== SEC23IP (SEC23-interacting protein) in Homo sapiens (entries 1 to 284 of 853) ==

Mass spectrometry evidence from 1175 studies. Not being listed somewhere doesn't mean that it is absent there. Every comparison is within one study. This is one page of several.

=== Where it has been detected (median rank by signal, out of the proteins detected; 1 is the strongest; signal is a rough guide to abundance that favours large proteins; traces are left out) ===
fibroblasts (Homo sapiens with Human betaherpesvirus 5) [#300 of 6900 (1 study)]
MRC-5 cells (Homo sapiens with Simian adenovirus Y25 with Severe acute respiratory syndrome coronavirus 2) [#360 of 5900 (1 study)]
ovarian clear cell carcinoma cells [#440 of 6100 (1 study)]
CA1 region of hippocampus [#430 of 5300 (1 study)]
HFFF2 cells (Homo sapiens with Human betaherpesvirus 5) [#490 of 6800 (1 study)]
renal proximal tubular epithelial cells [#550 of 7500 (1 study)]
giant cell tumor of bone cells [#530 of 7000 (1 study)]
GSC456 glioblastoma stem cells [#540 of 7000 (1 study)]
renal proximal tubular epithelial cells (Homo sapiens with BK polyomavirus) [#560 of 7500 (1 study)]
HFFF-TERT fibroblasts (Homo sapiens with Human betaherpesvirus 5) [#570 of 7000 (2 studies, 510 to 640)]
osteoblasts [#580 of 7100 (1 study)]
cervical squamous cell carcinoma cells [#560 of 6300 (1 study)]
kidney tubular epithelial cells [#680 of 9200 (1 study)]
bone marrow mesenchymal stem cells [#530 of 5500 (2 studies, 450 to 610)]
fibroblasts (Homo sapiens with human cytomegalovirus) [#610 of 6600 (1 study)]
MCF7 and T47D cells [#660 of 7400 (1 study)]
HFFF2 cells [#650 of 6700 (1 study)]
MEL202 R625G-DEG cells [#720 of 7900 (1 study)]
1BR3-hTERT cells [#700 of 7400 (1 study)]
HEK293T cells (Homo sapiens with Severe acute respiratory syndrome coronavirus 2) [#600 of 5200 (1 study)]
SK-MEL-28 cells [#860 of 11000 (1 study)]
A549 cells (Homo sapiens with Simian adenovirus Y25 with Severe acute respiratory syndrome coronavirus 2) [#670 of 6400 (1 study)]
urothelial cells [#730 of 7500 (1 study)]
Huh7 cells (Homo sapiens with MERS coronavirus) [#700 of 6900 (1 study)]
THP-1 macrophages (Homo sapiens with Vaccinia virus) [#730 of 7200 (1 study)]
A549-hACE2 cells (Homo sapiens with Severe acute respiratory syndrome coronavirus 2) [#710 of 6700 (1 study)]
SNU-423 cells [#710 of 6600 (1 study)]
urothelial cells (Homo sapiens with BK polyomavirus) [#760 of 7500 (1 study)]
HaCaT cells (Homo sapiens with Human alphaherpesvirus 1) [#670 of 5800 (1 study)]
A549-hACE2 cells [#720 of 6700 (1 study)]
osteosarcoma cells [#740 of 7100 (1 study)]
fibroblasts (Homo sapiens with Murine respirovirus) [#760 of 7300 (1 study)]
cultured adipocytes [#690 of 6000 (1 study)]
luminal progenitor cells [#680 of 5800 (1 study)]
cancer cell lines [#750 of 6900 (2 studies, 460 to 1000)]
lentoid bodies [#840 of 8700 (1 study)]
T-ALL cells [#800 of 7500 (1 study)]
LM2 cells [#800 of 7400 (1 study)]
SK-MEL-2 cells [#760 of 6600 (1 study)]
testis [#710 of 5700 (1 study)]
SNU-C5 cells (Homo sapiens with Escherichia coli) [#910 of 9100 (1 study)]
SNU-C5 cells [#850 of 8000 (1 study)]
HFFF-TERT fibroblasts (Homo sapiens with human cytomegalovirus) [#740 of 5800 (1 study)]
BJ-5ta cells [#780 of 6400 (1 study)]
293T cells (Homo sapiens with Severe acute respiratory syndrome coronavirus 2) [#840 of 7600 (1 study)]
KM12L4a cells [#730 of 5600 (1 study)]
retinal pigment epithelium [#820 of 7100 (1 study)]
HFFF-TERT fibroblasts [#810 of 6900 (2 studies, 670 to 950)]
CHP-212 cells [#430 of 1900 (1 study)]
A549 cells (Homo sapiens with Influenza A virus) [#850 of 7100 (4 studies, 340 to 1100)]
1321N1 cells [#1100 of 11000 (1 study)]
HFFF-TERT fibroblasts (Homo sapiens with Vaccinia virus) [#850 of 6900 (2 studies, 690 to 1000)]
cholangiocytes [#880 of 7500 (1 study)]
LS180 cells [#1100 of 11000 (1 study)]
QBI-293 cells [#860 of 7000 (1 study)]
iPSC-derived neuronal cells [#900 of 7600 (1 study)]
B cells [#720 of 4900 (2 studies, 380 to 1000)]
mammary epithelial and breast cancer cell lines [#680 of 4300 (1 study)]
cultured breast cell line [#860 of 6900 (1 study)]
NALM-6 cells [#940 of 8100 (1 study)]
pleura [#780 of 5500 (1 study)]
mesenchymal stem cells [#840 of 6300 (3 studies, 560 to 990)]
BT-549 cells [#820 of 5900 (4 studies, 670 to 2300)]
RC-K8 cells [#950 of 7800 (1 study)]
pericytes [#860 of 6500 (1 study)]
stem cell-derived cerebral organoids [#800 of 5600 (1 study)]
transplanted colon organoids [#740 of 4700 (1 study)]
LNCaP AI cells [#890 of 6700 (1 study)]
cancer-associated fibroblasts [#890 of 6700 (2 studies, 760 to 1000)]
urothelial tumoroids [#680 of 3800 (1 study)]
NCI-H929 cells [#1000 of 8500 (1 study)]
bone marrow plasma cells [#790 of 4900 (2 studies, 680 to 890)]
A673 cells [#860 of 5900 (2 studies, 570 to 1200)]
OCI-Ly1 cells [#1000 of 7900 (1 study)]
NB1 cells [#1000 of 8300 (2 studies, 440 to 1600)]
HepAD38 cells [#750 of 4400 (1 study)]
HEK293 Flp-In cells [#1000 of 8400 (1 study)]
iPSC-derived retinal pigment epithelium [#990 of 7600 (1 study)]
SCC13 cells [#760 of 4400 (1 study)]
iPSC-derived endothelial cells [#940 of 6700 (1 study)]
urothelial tumor cells [#700 of 3700 (1 study)]
MNT-1 cells [#880 of 5800 (2 studies, 740 to 1000)]
valve interstitial cells [#1000 of 7600 (1 study)]
Kasumi-1 cells [#830 of 5000 (2 studies, 490 to 1200)]
A549 cells (Homo sapiens with Human adenovirus C serotype 5) [#880 of 5600 (1 study)]
Flp-In 293 cells [#1000 of 7700 (1 study)]
mesangial cells [#980 of 6800 (1 study)]
RERF-LC-KJ cells [#680 of 3300 (1 study)]
A549 cells [#940 of 6300 (27 studies, middle half 770 to 1200)]
liver spheroids [#930 of 5900 (1 study)]
iPSC-derived astrocytes (Homo sapiens with JC polyomavirus) [#1100 of 7600 (1 study)]
GP2d cells [#950 of 6200 (1 study)]
VL-17A cells [#960 of 6100 (1 study)]
proximal tubular epithelial cells [#970 of 6400 (1 study)]
embryoid bodies [#1000 of 7200 (1 study)]
pancreatic neuroendocrine neoplasm [#1000 of 7000 (1 study)]
H4 cells [#880 of 5100 (1 study)]
A549 cells (Homo sapiens with Influenza B virus) [#910 of 5300 (1 study)]
MRC-5 cells [#860 of 4700 (2 studies, 360 to 1400)]
DU145 cells [#980 of 6200 (2 studies, 850 to 1100)]
colon goblet cells [#1000 of 6800 (1 study)]
Flp-In T-REx 293 cells [#1200 of 8300 (1 study)]
pericytes (Homo sapiens with Human immunodeficiency virus 1 with Severe acute respiratory syndrome coronavirus 2) [#1000 of 6500 (1 study)]
hTERT RPE-1 cells [#1100 of 7100 (3 studies, 480 to 1200)]
articular chondrocytes [#1100 of 7200 (1 study)]
cartilage chondrocytes [#710 of 3100 (1 study)]
C3A cells [#760 of 3400 (1 study)]
EA.hy926 cells [#1100 of 7900 (2 studies, 1000 to 1200)]
U-87 MG cells [#930 of 5200 (4 studies, 710 to 1200)]
placenta barrier model [#1100 of 7000 (1 study)]
pericytes (Homo sapiens with Severe acute respiratory syndrome coronavirus 2) [#1000 of 6500 (1 study)]
JJN-3 cells [#1200 of 8400 (1 study)]
NCI-H1568 cells [#1100 of 7200 (1 study)]
K029A cells [#1100 of 6600 (1 study)]
Hs 578T cells [#1000 of 5600 (2 studies, 570 to 1400)]
PSN1 cells [#1300 of 8900 (1 study)]
tumor [#1100 of 6200 (1 study)]
lymphoma cell lines [#1300 of 9100 (1 study)]
HCT116 cells [#980 of 5100 (34 studies, middle half 840 to 1200)]
endothelial cells [#910 of 4300 (1 study)]
Huh7 cells (Homo sapiens with SARS coronavirus) [#1100 of 6500 (1 study)]
SW1463 cells [#1300 of 8600 (1 study)]
bronchial epithelial cells (Homo sapiens with Severe acute respiratory syndrome coronavirus 2) [#1000 of 5400 (1 study)]
dermal lymphatic endothelial cells [#960 of 4600 (1 study)]
colon organoids [#1000 of 5400 (2 studies)]
embryonic stem cells [#1200 of 7200 (5 studies, 590 to 2000)]
Huh1 cells [#1100 of 5900 (2 studies, 680 to 1500)]
dental pulp stem cells [#930 of 4400 (1 study)]
Panc-1 cells [#1100 of 5600 (8 studies, middle half 930 to 1300)]
SK-N-SH cells (Homo sapiens with Severe acute respiratory syndrome coronavirus 2) [#970 of 4600 (1 study)]
iPSC-derived neural cells [#1300 of 8300 (1 study)]
TIG-3 cells [#1200 of 6700 (1 study)]
Caco-2 cells (Homo sapiens with Severe acute respiratory syndrome coronavirus 2) [#1000 of 5100 (4 studies, 720 to 1300)]
SKOV3-IP1 cells [#1100 of 6300 (1 study)]
SUM159PT cells [#1100 of 5600 (5 studies, 950 to 1800)]
synovial fibroblasts [#1100 of 6000 (1 study)]
bronchial epithelial cells (Homo sapiens with Severe acute respiratory syndrome-related coronavirus) [#1100 of 5400 (1 study)]
coronary artery smooth muscle cells [#900 of 3700 (2 studies, 440 to 1400)]
liver sinusoidal endothelial cells [#1200 of 6800 (1 study)]
SiHa cells (Homo sapiens with Human papillomavirus type 16) [#930 of 3900 (1 study)]
ARPE-19 cells [#1200 of 6600 (2 studies, 720 to 1700)]
umbilical vein endothelial cells [#1100 of 5400 (5 studies, 930 to 1500)]
LNCaP cells [#1000 of 5000 (8 studies, middle half 960 to 1200)]
HLE-B3 cells [#1000 of 4600 (1 study)]
Panc 10.05 cells [#1100 of 5500 (1 study)]
GAMG cells [#1200 of 7000 (2 studies, 940 to 1600)]
bladder cancer cell lines [#1000 of 4900 (1 study)]
low-grade serous ovarian cancer cells [#870 of 3400 (1 study)]
synovial membrane [#1300 of 7000 (1 study)]
HPNE cells [#1100 of 4900 (1 study)]
NCI-H2030 cells [#1100 of 5600 (2 studies, 1100 to 1200)]
HUVEC [#1200 of 6300 (6 studies, 900 to 1800)]
UPMM2 cells [#850 of 3000 (1 study)]
colon cancer cells [#1200 of 6100 (1 study)]
RS4;11 cells [#1200 of 5800 (1 study)]
NCH82 cells [#800 of 2600 (1 study)]
A549-ACE2 cells (Homo sapiens with Severe acute respiratory syndrome coronavirus 2) [#1200 of 5700 (3 studies, 440 to 1500)]
dermal microvascular endothelial cells [#1300 of 6700 (2 studies, 620 to 2000)]
EOL-1 cells [#1200 of 5900 (1 study)]
MDA-MB-415 cells [#1000 of 4000 (1 study)]
SW1990 cells [#1300 of 7000 (1 study)]
prostate tumor orthograft (Homo sapiens with Mus musculus) [#860 of 3000 (1 study)]
NCI-H292 cells [#1200 of 6000 (1 study)]
A549 cells (Homo sapiens with Severe acute respiratory syndrome coronavirus 2) [#1000 of 4100 (4 studies, 410 to 1200)]
LPS141 cells [#1300 of 6600 (1 study)]
SKM-1 cells [#1200 of 6000 (1 study)]
A-498 cells [#1200 of 5300 (2 studies)]
A549-ACE2 cells [#1200 of 5700 (3 studies, 470 to 1500)]
nasal epithelium ALI culture [#1100 of 4300 (1 study)]
induced pluripotent stem cells [#1400 of 7300 (17 studies, middle half 1100 to 1700)]
U1 cells (Homo sapiens with Human immunodeficiency virus 1) [#1300 of 6400 (1 study)]
PL-21 cells [#1200 of 5700 (1 study)]
143B cells [#1100 of 4500 (1 study)]
iPSC-derived myoblasts [#1200 of 5700 (1 study)]
blood platelets [#980 of 3700 (2 studies, 680 to 1300)]
intestinal epithelial cell monolayers [#1200 of 5500 (1 study)]
differentiated neural progenitor cells [#1300 of 5900 (1 study)]
LS1034 cells [#1400 of 7900 (1 study)]
ACHN cells [#950 of 3400 (1 study)]
MM6 cells [#1300 of 5900 (1 study)]
metastatic pancreatic ductal adenocarcinoma tumor [#1400 of 7000 (1 study)]
nasal epithelium ALI culture (Homo sapiens with Severe acute respiratory syndrome coronavirus 2) [#1100 of 4300 (1 study)]
endothelial colony forming cells [#1500 of 8300 (1 study)]
SD-1 cells [#1200 of 5700 (1 study)]
HT-1080 cells [#1200 of 5000 (5 studies, 700 to 2700)]
293T cells [#1200 of 5400 (2 studies, 850 to 1600)]
D283 Med cells [#1600 of 9600 (1 study)]
blood outgrowth endothelial cells [#1500 of 8300 (1 study)]
Caki-1 cells [#960 of 3400 (1 study)]
fibroblasts [#1400 of 6800 (5 studies, 370 to 2200)]
MOLT-4 cells [#1200 of 5600 (2 studies, 1100 to 1300)]
lymphoblastoid cells [#1000 of 3600 (2 studies, 450 to 1600)]
hepatic progenitor cells [#970 of 3400 (1 study)]
Mono-Mac-6 cells [#1300 of 6000 (1 study)]
aortic endothelial cells [#1300 of 6100 (2 studies, 1100 to 1600)]
pluripotent stem cells [#1300 of 5600 (1 study)]
THP-1 macrophages [#1200 of 5500 (7 studies, 680 to 2300)]
JeKo-1 cells [#1200 of 5500 (1 study)]
ME-1 cells [#1300 of 5800 (1 study)]
RKO cells [#1200 of 5200 (9 studies, middle half 1100 to 1500)]
DAOY cells [#1300 of 5900 (2 studies, 990 to 1600)]
glioblastoma cells [#1400 of 6400 (5 studies, 1100 to 2600)]
Hep3B2.1-7 cells [#1400 of 6600 (1 study)]
adrenal gland [#1400 of 6900 (2 studies, 1300 to 1600)]
myoblasts (Homo sapiens with Zika virus) [#980 of 3300 (1 study)]
liver endothelial cells [#1600 of 8400 (1 study)]
neural stem cells [#1600 of 8400 (2 studies, 1500 to 1600)]
RPE1 cells [#940 of 3000 (5 studies, 540 to 1800)]
Huh7 cells [#1400 of 7200 (11 studies, middle half 920 to 2000)]
UM-UC-3 cells [#1100 of 4100 (2 studies, 1000 to 1200)]
tumor pericytes [#1300 of 5600 (1 study)]
kidney tubulointerstitium [#1400 of 6800 (1 study)]
peripheral blood mononuclear cells [#1300 of 6100 (4 studies, 790 to 2600)]
OCI-AML5 cells [#1300 of 5900 (1 study)]
Caco-2 cells [#1200 of 4900 (6 studies, 1100 to 1600)]
cardiac endothelial cells [#1600 of 8400 (1 study)]
NB4 cells [#1200 of 4900 (2 studies, 1200 to 1300)]
hESC-derived organoids [#1500 of 7200 (1 study)]
brain endothelial cells [#1600 of 8500 (1 study)]
SIG-M5 cells [#1300 of 5800 (1 study)]
lung endothelial cells [#1600 of 8500 (1 study)]
iPSC-derived cardiomyocytes [#1300 of 6000 (7 studies, 1100 to 2300)]
hippocampus [#1200 of 4700 (2 studies, 750 to 1600)]
prostate cancer organoids [#1500 of 7100 (1 study)]
iPSC-derived cardiac cells [#1400 of 6800 (1 study)]
kidney endothelial cells [#1600 of 8500 (1 study)]
HepG2 cells [#1300 of 5800 (21 studies, middle half 1100 to 1700)]
Huh7 cells (Homo sapiens with Severe acute respiratory syndrome coronavirus 2) [#1300 of 5900 (2 studies, 840 to 1800)]
prostate [#1200 of 4700 (2 studies, 1100 to 1300)]
pancreatic duct-like organoids [#1300 of 5200 (2 studies, 1100 to 1400)]
astrocytes (Homo sapiens with Severe acute respiratory syndrome coronavirus 2) [#1300 of 5600 (1 study)]
hepatic stellate cells [#1400 of 6400 (1 study)]
ML-2 cells [#1300 of 5800 (1 study)]
cultured cancer cells [#1600 of 8300 (1 study)]
BxPC-3 cells [#1000 of 3400 (2 studies)]
breast tumor [#1100 of 4100 (7 studies, 820 to 2500)]
SNU-387 cells [#1400 of 6300 (2 studies)]
JSQ-3 cells [#1000 of 3300 (1 study)]
Expi293F cells [#1000 of 3400 (1 study)]
skeletal muscle myotubes [#1000 of 3400 (2 studies, 830 to 1300)]
HK-2 cells (Homo sapiens with Severe acute respiratory syndrome coronavirus 2) [#1200 of 4300 (1 study)]
myospheres [#890 of 2500 (1 study)]
CD4+ T cells [#1600 of 7700 (3 studies, 1600 to 3700)]
DKFZ-BT66 cells [#1400 of 5700 (1 study)]
HCCLM3 cells [#1400 of 5800 (1 study)]
pancreatic cancer cells [#1400 of 6300 (3 studies, 540 to 2200)]
iPSC-derived microglia [#1300 of 4800 (4 studies, 1000 to 1400)]
induced hepatocytes [#1400 of 5900 (1 study)]
HFF-1 cells (Homo sapiens with Human betaherpesvirus 5) [#1300 of 5100 (1 study)]
exocrine pancreas parenchyma [#1400 of 5900 (1 study)]
SET-2 cells [#1400 of 5900 (1 study)]
meibomian gland carcinoma cells [#1100 of 3800 (1 study)]
A375 cells [#1400 of 5800 (13 studies, middle half 1100 to 1700)]
pancreatic islets [#1300 of 4700 (3 studies, 610 to 1400)]
EGI-1 cells [#1400 of 5800 (1 study)]
pancreas [#1200 of 4500 (5 studies, 1200 to 1300)]
KM12 cells [#1400 of 5500 (2 studies, 1100 to 1600)]
ovarian tumor [#1600 of 7300 (3 studies, 1500 to 1600)]
HEK293T cells [#1300 of 5300 (45 studies, middle half 1100 to 1700)]
U937 cells [#1400 of 5800 (5 studies, 950 to 2700)]
exocrine pancreas [#1400 of 5800 (2 studies, 1100 to 1700)]
OVCAR-3 cells [#1600 of 7300 (3 studies, 1000 to 2800)]
iPSC-derived astrocytes [#1500 of 6800 (4 studies, 800 to 2400)]
MIA PaCa-2 cells [#1400 of 5600 (10 studies, middle half 1200 to 1700)]
iPSC-derived dopaminergic neurons [#1700 of 8800 (1 study)]
OCI-AML2 cells [#1500 of 6100 (1 study)]
MDA-MB-231-LM2 cells [#1400 of 5600 (1 study)]
aortic smooth muscle cells [#1400 of 5300 (1 study)]
pancreatic tumor [#1300 of 5100 (4 studies, 970 to 1700)]
THP-1 cells [#1400 of 5900 (13 studies, middle half 1100 to 2100)]
UT-7 cells [#1400 of 5900 (1 study)]
colorectal cancer organoids [#1500 of 6200 (3 studies, 1000 to 1800)]
brain microvascular endothelial cells [#1300 of 4900 (5 studies, 1200 to 1600)]
Ewing sarcoma xenograft tumors (Homo sapiens with Mus musculus) [#1400 of 5600 (1 study)]
MFM223 and MDA-MB-231 cells [#1600 of 6900 (1 study)]
SK-N-SH cells (Homo sapiens with Japanese encephalitis virus) [#1100 of 3200 (1 study)]
KG-1 cells [#1500 of 6000 (1 study)]
H9 embryonic stem cells [#1300 of 4600 (1 study)]
nasal mucosa [#1200 of 4000 (1 study)]
astrocytes (Homo sapiens with Human immunodeficiency virus 1 with Severe acute respiratory syndrome coronavirus 2) [#1400 of 5600 (1 study)]
coronary artery endothelial cells [#1200 of 3900 (4 studies, 1100 to 1600)]
myoblasts [#990 of 2700 (2 studies, 980 to 1000)]
HEK293 cells [#1500 of 5900 (48 studies, middle half 1100 to 1800)]
KBM-7 cells [#1700 of 7500 (1 study)]